**Tetraspanin (tspan7), Danio rerio [B0VEQ2]**

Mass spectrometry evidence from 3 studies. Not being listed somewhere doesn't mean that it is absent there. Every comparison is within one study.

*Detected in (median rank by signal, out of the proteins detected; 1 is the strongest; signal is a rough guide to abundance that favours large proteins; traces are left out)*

  embryo	rank 1600 of 3800 (1 study)
  atrium	rank 3000 of 5300 (1 study)
  PAC2 cells	rank 3300 of 6400 (1 study)

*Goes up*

  day 14 (stationary phase) vs day 8 (exponential phase) [zebrafish PAC2 embryonic cell line cultured cells]: 1.6-fold (n=4)